Title: glucose-6-phosphate 1-epimerase (At5g66530) in Arabidopsis thaliana

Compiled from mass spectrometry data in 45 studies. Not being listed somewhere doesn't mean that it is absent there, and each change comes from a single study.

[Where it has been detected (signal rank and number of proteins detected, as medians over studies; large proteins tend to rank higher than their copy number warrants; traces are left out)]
  seed: no. 660 of 4600 (2 studies, 640 to 690)
  rosette: no. 450 of 2000 (2 studies, 310 to 590)
  seedling (Arabidopsis thaliana with Actinacidiphila bryophytorum): no. 500 of 2400 (1 study)
  seedling (Arabidopsis thaliana with Actinacidiphila cocklensis): no. 520 of 2400 (1 study)
  seedling: no. 670 of 3800 (13 studies, middle half 520 to 1000)
  leaf: no. 520 of 2300 (12 studies, middle half 380 to 570)
  shoot: no. 710 of 3700 (3 studies, 210 to 2000)
  whole plant: no. 1000 of 4600 (5 studies, 450 to 1200)
  dry seed: no. 980 of 2800 (1 study)
  mature pollen: no. 1800 of 3700 (1 study)
  leaf epidermis: no. 1900 of 3700 (1 study)
  root: no. 2900 of 6600 (3 studies, 1800 to 3700)
  leaf epidermis (Arabidopsis thaliana with Fusarium graminearum): no. 2200 of 3600 (1 study)

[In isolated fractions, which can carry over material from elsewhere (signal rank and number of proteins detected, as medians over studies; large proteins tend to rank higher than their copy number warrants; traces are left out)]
  leaf apoplast, apoplastic fluid: no. 240 of 1800 (1 study)
  leaf apoplast, apoplastic fluid (Arabidopsis thaliana with Albugo laibachii): no. 270 of 2000 (1 study)
  leaf apoplast, apoplastic fluid (Arabidopsis thaliana with Albugo candida): no. 390 of 2000 (1 study)
  cell suspension culture, soluble fraction: no. 840 of 6000 (1 study)
  seed, monosomes: no. 860 of 6300 (1 study)
  hypocotyl, cytosol: no. 760 of 2900 (1 study)
  seed, polysomes: no. 1100 of 5300 (1 study)

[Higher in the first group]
  leaves of hydroponically grown Arabidopsis thaliana plants carrying dexamethasone-inducible Agrobacterium ipt (DEX:IPT) | cold (5 °C, 7 days) in the dark vs 20 °C at standard light, both with dexamethasone | 1.7×
  seeds of Arabidopsis thaliana accession Cvi-0 vs seeds of Arabidopsis thaliana accession Col-0 | Cvi-0 vs Col-0, imbibed seeds, monosomal fraction | 2.5× (n=3)
  seeds of Arabidopsis thaliana accession Cvi-0 vs seeds of Arabidopsis thaliana accession Col-0 | Cvi-0 vs Col-0, imbibed seeds, polysomal fraction | 2× (n=3)
  whole seedlings of Arabidopsis thaliana Col-0 grown 3 days in the dark | 48 h white light vs 0 h (etiolated) | 1.6× (n=3)
  whole seedlings of Arabidopsis thaliana Col-0 grown 3 days in the dark | 72 h white light vs 0 h (etiolated) | 2× (n=3)
  whole seedlings of Arabidopsis thaliana Col-0 grown 3 days in the dark | 96 h white light vs 0 h (etiolated) | 2× (n=3)
  Arabidopsis thaliana Col-0 plants | carbon starvation vs control with carbon | 2× (n=4)
  Arabidopsis thaliana plants | carbon starvation vs control with carbon, in atg5 knockout | 1.6× (n=4)
  Arabidopsis thaliana plants | carbon starvation vs control with carbon, in atg7 knockout | 1.7× (n=4)
  Arabidopsis thaliana plants | carbon starvation vs control with carbon, in atg8 nine-gene mutant | 1.7× (n=4)

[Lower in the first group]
  3-day-old Arabidopsis thaliana seedlings | bpg2 mutant with heterozygous uS10c deletion vs wild type | 1.5× (n=3)
  6-day-old Arabidopsis thaliana Col-0 seedlings | lincomycin vs untreated, in Col-0 | 6.2× (n=3)
  6-day-old Arabidopsis thaliana gun1-102 mutant seedlings | lincomycin vs untreated, in gun1-102 mutant | 5.3× (n=3)